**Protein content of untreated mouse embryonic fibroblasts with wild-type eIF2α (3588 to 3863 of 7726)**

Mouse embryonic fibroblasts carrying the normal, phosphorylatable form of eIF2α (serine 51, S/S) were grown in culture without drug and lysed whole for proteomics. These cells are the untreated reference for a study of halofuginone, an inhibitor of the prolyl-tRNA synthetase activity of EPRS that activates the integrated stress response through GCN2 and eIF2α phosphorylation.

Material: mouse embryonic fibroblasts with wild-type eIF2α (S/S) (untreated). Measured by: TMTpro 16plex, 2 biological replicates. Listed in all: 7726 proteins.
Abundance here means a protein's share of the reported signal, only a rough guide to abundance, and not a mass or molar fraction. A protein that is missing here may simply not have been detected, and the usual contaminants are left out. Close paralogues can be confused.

| gene name | description | amount (ppm) |
| --- | --- | --- |
| Gyg1 | Glycogenin-1 | 54 |
| Cnot11 | CCR4-NOT transcription complex subunit 11 | 54 |
| Mapk3 | Mitogen-activated protein kinase 3 | 54 |
| Mavs | Mitochondrial antiviral-signaling protein | 54 |
| Hs1bp3 | HCLS1-binding protein 3 | 54 |
| Med13 | Mediator of RNA polymerase II transcription subunit 13 | 54 |
| Tut7 | Terminal uridylyltransferase 7 | 54 |
| Exosc4 | Exosome complex component RRP41 | 54 |
| Eif2ak4 | eIF-2-alpha kinase GCN2 | 53 |
| Ttc9c | Tetratricopeptide repeat protein 9C | 53 |
| Kat8 | Histone acetyltransferase KAT8 | 53 |
| Ahnak2 |  | 53 |
| Stt3b | Dolichyl-diphosphooligosaccharide--protein glycosyltransferase subunit STT3B | 53 |
| Qtrt2 | Queuine tRNA-ribosyltransferase accessory subunit 2 | 53 |
| Vps4a | Vacuolar protein sorting-associated protein 4A | 53 |
| Pkp4 | Plakophilin-4 | 53 |
| Myl1/Myl3 | Myosin light chain 1/3, skeletal muscle isoform | 53 |
| Exoc4 | Exocyst complex component 4 | 53 |
| Ghitm | Growth hormone-inducible transmembrane protein | 53 |
| Pik3ca | Phosphatidylinositol 4,5-bisphosphate 3-kinase catalytic subunit alpha isoform | 53 |
| Rfk | Riboflavin kinase | 53 |
| Myo10 | Unconventional myosin-X | 53 |
| Gmppb | Mannose-1-phosphate guanylyltransferase catalytic subunit beta | 53 |
| Zc3h13 | Zinc finger CCCH domain-containing protein 13 | 53 |
| Upf3b | UPF3 regulator of nonsense transcripts homolog B (yeast) | 53 |
| Emc10 | ER membrane protein complex subunit 10 | 53 |
| Dera | Deoxyribose-phosphate aldolase | 53 |
| Agap3 | Arf-GAP with GTPase, ANK repeat and PH domain-containing protein 3 | 53 |
| Rab43 | Ras-related protein Rab-43 | 53 |
| Ppp1r2 | Protein phosphatase inhibitor 2 | 53 |
| Dnajc21 | DnaJ homolog subfamily C member 21 | 53 |
| Pard3 | Partitioning defective 3 homolog | 53 |
| Abcb7 | Iron-sulfur clusters transporter ABCB7, mitochondrial | 53 |
| Copz2 | Coatomer subunit zeta-2 | 53 |
| Rras2 | Ras-related protein R-Ras2 | 53 |
| Trappc4 | Trafficking protein particle complex subunit 4 | 53 |
| Pon2 | Serum paraoxonase/arylesterase 2 | 53 |
| Trim3 | Tripartite motif-containing protein 3 | 53 |
| Poglut1 | Protein O-glucosyltransferase 1 | 53 |
| Trmt112 | Multifunctional methyltransferase subunit TRM112-like protein | 53 |
| Ngdn | Neuroguidin | 53 |
| Mrpl21 | Large ribosomal subunit protein bL21m | 52 |
| Tial1 | Nucleolysin TIAR | 52 |
| Arhgef17 | Rho guanine nucleotide exchange factor 17 | 52 |
| Rbl1 | Retinoblastoma-like protein 1 | 52 |
| Ciao1 | Probable cytosolic iron-sulfur protein assembly protein CIAO1 | 52 |
| Mrps11 | Small ribosomal subunit protein uS11m | 52 |
| Septin8 | Septin-8 | 52 |
| Col2a1 | Collagen alpha-1(II) chain | 52 |
| Ccdc124 | Coiled-coil domain-containing protein 124 | 52 |
| Gale | UDP-glucose 4-epimerase | 52 |
| Cntrl | Centriolin | 52 |
| Wbp4 | WW domain-binding protein 4 | 52 |
| Mcl1 | Induced myeloid leukemia cell differentiation protein Mcl-1 homolog | 52 |
| Fdft1 | Squalene synthase | 52 |
| Kctd10 | BTB/POZ domain-containing adapter for CUL3-mediated RhoA degradation protein 3 | 52 |
| Spcs3 | Signal peptidase complex subunit 3 | 52 |
| Rasal2 | RAS protein activator like 2 | 52 |
| Aars2 | Alanine--tRNA ligase, mitochondrial | 52 |
| Zfpl1 | Zinc finger protein-like 1 | 52 |
| Elmod2 | ELMO domain-containing protein 2 | 52 |
| Nepro | Nucleolus and neural progenitor protein | 52 |
| Eif4g3 | Eukaryotic translation initiation factor 4 gamma, 3 | 52 |
| Osbpl2 | Oxysterol-binding protein-related protein 2 | 52 |
| Mrpl17 | Large ribosomal subunit protein bL17m | 52 |
| Bphl | Serine hydrolase BPHL | 52 |
| Ergic1 | Endoplasmic reticulum-Golgi intermediate compartment protein 1 | 52 |
| Wdr76 | WD repeat-containing protein 76 | 52 |
| Sp1 | Transcription factor Sp1 | 52 |
| Znf609 | Zinc finger protein 609 | 52 |
| Fbxo38 | F-box only protein 38 | 52 |
| Chchd6 | MICOS complex subunit Mic25 | 52 |
| Rbm4/Rbm4b | RNA-binding protein 4 | 52 |
| Zmiz1 | Zinc finger MIZ domain-containing protein 1 | 51 |
| Csf1 | Macrophage colony-stimulating factor 1 | 51 |
| Akap13 | A-kinase anchor protein 13 | 51 |
| Gprc5a | Retinoic acid-induced protein 3 | 51 |
| Rad51 | DNA repair protein RAD51 homolog 1 | 51 |
| Odr4 | Protein odr-4 homolog | 51 |
| Scrn3 | Secernin-3 | 51 |
| Fxr2 | RNA-binding protein FXR2 | 51 |
| Zbtb8os | Protein archease | 51 |
| Ric8a | Chaperone Ric-8A | 51 |
| Coasy | Bifunctional coenzyme A synthase | 51 |
| Polr3b | DNA-directed RNA polymerase III subunit RPC2 | 51 |
| Mpdz | Multiple PDZ domain protein | 51 |
| Lgmn | Legumain | 51 |
| Vps51 | Vacuolar protein sorting-associated protein 51 homolog | 51 |
| Ngly1 | Peptide-N(4)-(N-acetyl-beta-glucosaminyl)asparagine amidase | 51 |
| Xpnpep3 | Xaa-Pro aminopeptidase 3 | 51 |
| Ifrd1 | Interferon-related developmental regulator 1 | 51 |
| Lrrc41 | Leucine-rich repeat-containing protein 41 | 51 |
| Znf593 | Zinc finger protein 593 | 51 |
| Mvd | Diphosphomevalonate decarboxylase | 51 |
| Praf2 | PRA1 family protein 2 | 51 |
| Pir | Pirin | 51 |
| Tasor | Protein TASOR | 51 |
| Gfer | FAD-linked sulfhydryl oxidase ALR | 51 |
| Wdr81 | WD repeat-containing protein 81 | 51 |
| Ttc33 | Tetratricopeptide repeat protein 33 | 51 |
| Man2b2 | Epididymis-specific alpha-mannosidase | 51 |
| Lsm3 | U6 snRNA-associated Sm-like protein LSm3 | 51 |
| Arpc5l | Actin-related protein 2/3 complex subunit 5-like protein | 51 |
| Polr2h | DNA-directed RNA polymerases I, II, and III subunit RPABC3 | 51 |
| Timm23 | Mitochondrial import inner membrane translocase subunit Tim23 | 51 |
| Txndc17 | Thioredoxin domain-containing protein 17 | 51 |
| Tbc1d5 | TBC1 domain family member 5 | 51 |
| Abraxas2 | BRISC complex subunit Abraxas 2 | 51 |
| Rprd1a | Regulation of nuclear pre-mRNA domain-containing protein 1A | 51 |
| Orc5 | Origin recognition complex subunit 5 | 51 |
| Map3k4 | Mitogen-activated protein kinase kinase kinase 4 | 51 |
| Camk2g | calcium/calmodulin-dependent protein kinase | 51 |
| Pdpk1 | 3-phosphoinositide-dependent protein kinase 1 | 50 |
| Chmp2a | Charged multivesicular body protein 2a | 50 |
| Dnph1 | 5-hydroxymethyl-dUMP N-hydrolase | 50 |
| Znf148 | Zinc finger protein 148 | 50 |
| Pald1 | Paladin | 50 |
| Mcm10 | Protein MCM10 homolog | 50 |
| Ttn | Titin | 50 |
| Ikbkg | NF-kappa-B essential modulator | 50 |
| Nsmce2 | E3 SUMO-protein ligase NSE2 | 50 |
| Rrp15 | RRP15-like protein | 50 |
| Rpp30 | Ribonuclease P protein subunit p30 | 50 |
| Lipa | Lysosomal acid lipase/cholesteryl ester hydrolase | 50 |
| Rpusd2 | Pseudouridylate synthase RPUSD2 | 50 |
| Eif4enif1 | Eukaryotic translation initiation factor 4E transporter | 50 |
| Pyst3 | Dual specificity protein phosphatase | 50 |
| Mrpl49 | Large ribosomal subunit protein mL49 | 50 |
| Txn2 | Thioredoxin, mitochondrial | 50 |
| Ephb4 | Ephrin type-B receptor 4 | 50 |
| Csnk1e | Casein kinase I isoform epsilon | 50 |
| Ecsit | Evolutionarily conserved signaling intermediate in Toll pathway, mitochondrial | 50 |
| Rdh13 | Retinol dehydrogenase 13 | 50 |
| Dnajc1 | DnaJ homolog subfamily C member 1 | 50 |
| Wasf2 | Actin-binding protein WASF2 | 50 |
| Lamtor2 | Ragulator complex protein LAMTOR2 | 50 |
| Gm45927 | Secretory carrier-associated membrane protein | 50 |
| Xpo4 | Exportin-4 | 50 |
| Hpcal1 | Hippocalcin-like protein 1 | 50 |
| Ca5b | Carbonic anhydrase 5B, mitochondrial | 50 |
| Ttf1 | Transcription termination factor 1 | 50 |
| Sirt1 | NAD-dependent protein deacetylase sirtuin-1 | 50 |
| Chid1 | Chitinase domain-containing protein 1 | 50 |
| Rnaseh2c | Ribonuclease H2 subunit C | 50 |
| Exosc9 | Exosome complex component RRP45 | 49 |
| Psmf1 | Proteasome inhibitor PI31 subunit | 49 |
| Ube2d3 | Ubiquitin-conjugating enzyme E2 D3 | 49 |
| Chmp2b | Charged multivesicular body protein 2b | 49 |
| Mettl1 | tRNA (guanine-N(7)-)-methyltransferase | 49 |
| Ndufs8 | NADH dehydrogenase [ubiquinone] iron-sulfur protein 8, mitochondrial | 49 |
| Tgs1 | Trimethylguanosine synthase | 49 |
| Vps16 | Vacuolar protein sorting-associated protein 16 homolog | 49 |
| Klhl9 | Kelch-like protein 9 | 49 |
| Mapre3 | Microtubule-associated protein RP/EB family member 3 | 49 |
| Rabepk | Rab9 effector protein with kelch motifs | 49 |
| Uqcrh | Cytochrome b-c1 complex subunit 6, mitochondrial | 49 |
| Ccna2 | Cyclin-A2 | 49 |
| Daam1 | Disheveled-associated activator of morphogenesis 1 | 49 |
| Elp6 | Elongator complex protein 6 | 49 |
| Spryd4 | SPRY domain-containing protein 4 | 49 |
| Pym1 | Partner of Y14 and mago | 49 |
| Dda1 | DET1- and DDB1-associated protein 1 | 49 |
| Alg5 | Dolichyl-phosphate beta-glucosyltransferase | 49 |
| Sel1l | Protein sel-1 homolog 1 | 49 |
| Dhrs4 | Dehydrogenase/reductase SDR family member 4 | 49 |
| Riok2 | Serine/threonine-protein kinase RIO2 | 49 |
| Dad1 | Dolichyl-diphosphooligosaccharide--protein glycosyltransferase subunit DAD1 | 49 |
| Pih1d1 | PIH1 domain-containing protein 1 | 49 |
| Inpp5b | Type II inositol 1,4,5-trisphosphate 5-phosphatase | 49 |
| Os9 | Protein OS-9 | 49 |
| Sardh | Sarcosine dehydrogenase, mitochondrial | 49 |
| Irf2bpl | Probable E3 ubiquitin-protein ligase IRF2BPL | 49 |
| Atp6v1g1 | V-type proton ATPase subunit G 1 | 49 |
| Zc3h7a | C3H1-type domain-containing protein | 49 |
| Ncbp3 | Nuclear cap-binding protein subunit 3 | 49 |
| Ufc1 | Ubiquitin-fold modifier-conjugating enzyme 1 | 48 |
| Fkbp11 | Peptidyl-prolyl cis-trans isomerase FKBP11 | 48 |
| Paip1 | Polyadenylate-binding protein-interacting protein 1 | 48 |
| Arhgef18 | Rho guanine nucleotide exchange factor 18 | 48 |
| Pdp1 | [Pyruvate dehydrogenase [acetyl-transferring]]-phosphatase 1, mitochondrial | 48 |
| Rrn3 | RNA polymerase I-specific transcription initiation factor RRN3 | 48 |
| Gkap1 | G kinase-anchoring protein 1 | 48 |
| Nceh1 | Neutral cholesterol ester hydrolase 1 | 48 |
| Gnaq | Guanine nucleotide-binding protein G(q) subunit alpha | 48 |
| Babam2 | BRISC and BRCA1-A complex member 2 | 48 |
| Carnmt1 | Carnosine N-methyltransferase | 48 |
| Ctdp1 | RNA polymerase II subunit A C-terminal domain phosphatase | 48 |
| Ska1 | SKA complex subunit 1 | 48 |
| Ccdc134 | Coiled-coil domain-containing protein 134 | 48 |
| Dph5 | Diphthine methyl ester synthase | 48 |
| Cyb5a | Cytochrome b5 | 48 |
| Armc10 | Armadillo repeat-containing protein 10 | 48 |
| Tsc22d1 | TSC22 domain family protein 1 | 48 |
| Kgd4 | Alpha-ketoglutarate dehydrogenase component 4 | 48 |
| Eri3 | ERI1 exoribonuclease 3 | 48 |
| Chuk | Inhibitor of nuclear factor kappa-B kinase subunit alpha | 48 |
| Ndufb1 | NADH dehydrogenase [ubiquinone] 1 beta subcomplex subunit 1 | 48 |
| Eipr1 | EARP and GARP complex-interacting protein 1 | 48 |
| Zeb1 | Zinc finger E-box-binding homeobox 1 | 48 |
| Pafah1b3 | Platelet-activating factor acetylhydrolase IB subunit alpha1 | 48 |
| Usp1 | Ubiquitin carboxyl-terminal hydrolase 1 | 48 |
| Cep170b | Centrosomal protein of 170 kDa protein B | 48 |
| Bltp3a | Bridge-like lipid transfer protein family member 3A | 48 |
| Ubr3 | E3 ubiquitin-protein ligase UBR3 | 48 |
| Gxylt1 | Glucoside xylosyltransferase 1 | 48 |
| Zdhhc13 | Palmitoyltransferase ZDHHC13 | 48 |
| Carmil1 | F-actin-uncapping protein LRRC16A | 48 |
| Rp2 | Protein XRP2 | 48 |
| Rnf31 | E3 ubiquitin-protein ligase RNF31 | 48 |
| Akr1e2 | 1,5-anhydro-D-fructose reductase | 48 |
| Selenos | Selenoprotein S | 48 |
| Ndufaf1 | Complex I intermediate-associated protein 30, mitochondrial | 48 |
| Arhgap18 | Rho GTPase-activating protein 18 | 47 |
| Polr1d | DNA-directed RNA polymerases I and III subunit RPAC2 | 47 |
| Gtpbp10 | GTP-binding protein 10 | 47 |
| Golt1b | Vesicle transport protein GOT1B | 47 |
| Tmx2 | Thioredoxin-related transmembrane protein 2 | 47 |
| Ccdc86 | Coiled-coil domain-containing protein 86 | 47 |
| Hdac2 | Histone deacetylase 2 | 47 |
| Nck2 | Cytoplasmic protein NCK2 | 47 |
| Sorbs1 | Sorbin and SH3 domain containing 1 | 47 |
| Rbfox2 | RNA binding protein fox-1 homolog 2 | 47 |
| Nudt2 | Bis(5'-nucleosyl)-tetraphosphatase [asymmetrical] | 47 |
| Ak4 | Adenylate kinase 4, mitochondrial | 47 |
| Samd1 | Sterile alpha motif domain-containing protein 1 | 47 |
| Eif1ad | Probable RNA-binding protein EIF1AD | 47 |
| Vma22 | Vacuolar ATPase assembly protein VMA22 | 47 |
| Emc4 | ER membrane protein complex subunit 4 | 47 |
| H1f10 | H1 histone family, member X | 47 |
| Gmpr2 | GMP reductase 2 | 47 |
| Serf2/Serf1 | Small EDRK-rich factor 2 | 47 |
| Dcaf15 | DDB1- and CUL4-associated factor 15 | 47 |
| Pik3r2 | Phosphatidylinositol 3-kinase regulatory subunit beta | 47 |
| Bcl7b | B-cell CLL/lymphoma 7 protein family member B | 47 |
| Mtmr3 | Phosphatidylinositol-3,5-bisphosphate 3-phosphatase MTMR3 | 47 |
| Taok3 | Serine/threonine-protein kinase TAO3 | 47 |
| Galk2 | N-acetylgalactosamine kinase | 47 |
| Timm8b | Mitochondrial import inner membrane translocase subunit Tim8 B | 47 |
| Pmm1 | Phosphomannomutase 1 | 47 |
| Kmt2a | Histone-lysine N-methyltransferase 2A | 47 |
| Atp5me | ATP synthase F(0) complex subunit e, mitochondrial | 47 |
| Cgn | Cingulin | 47 |
| P3h3 | Prolyl 3-hydroxylase 3 | 47 |
| Camsap2 | Calmodulin-regulated spectrin-associated protein 2 | 47 |
| Rpap1 | RNA polymerase II-associated protein 1 | 47 |
| Efr3a | Protein EFR3 homolog A | 46 |
| Prrx2 | Paired mesoderm homeobox protein 2 | 46 |
| Ube2j1 | Ubiquitin-conjugating enzyme E2 J1 | 46 |
| Ube2r2 | Ubiquitin-conjugating enzyme E2 R2 | 46 |
| Smad4 | Mothers against decapentaplegic homolog 4 | 46 |
| Tpd52 | Tumor protein D52 | 46 |
| Pdcl | Phosducin-like protein | 46 |
| Ptcd1 | Pentatricopeptide repeat-containing protein 1, mitochondrial | 46 |
| Sar1b | Small COPII coat GTPase SAR1B | 46 |
| Stx18 | Syntaxin-18 | 46 |
| Rai1 | Retinoic acid-induced protein 1 | 46 |
| Chlsn | Cholesin | 46 |
| Dctn5 | Dynactin subunit 5 | 46 |
| Maip1 | m-AAA protease-interacting protein 1, mitochondrial | 46 |
| Slc29a1 | Equilibrative nucleoside transporter 1 | 46 |
| Tex264 | Testis-expressed protein 264 homolog | 46 |
| Lancl1 | Glutathione S-transferase LANCL1 | 46 |
| Med11 | Mediator of RNA polymerase II transcription subunit 11 | 46 |
| Elf2 | ETS-related transcription factor Elf-2 | 46 |
| Tsc22d4 | TSC22 domain family protein 4 | 46 |
| Pomgnt1 | Protein O-linked-mannose beta-1,2-N-acetylglucosaminyltransferase 1 | 46 |
| Wac | WW domain-containing adapter protein with coiled-coil | 46 |
| Pi4kb | Phosphatidylinositol 4-kinase beta | 46 |
| Gadd45gip1 | Large ribosomal subunit protein mL64 | 46 |
| Stambp | STAM-binding protein | 46 |
| Sap30bp | SAP30-binding protein | 46 |
| Fer | Tyrosine-protein kinase Fer | 46 |
| Ndufc2 | NADH dehydrogenase [ubiquinone] 1 subunit C2 | 46 |
| Mphosph6 | M-phase phosphoprotein 6 | 46 |
| Pals1 | Protein PALS1 | 46 |
| Sap30 | Histone deacetylase complex subunit SAP30 | 46 |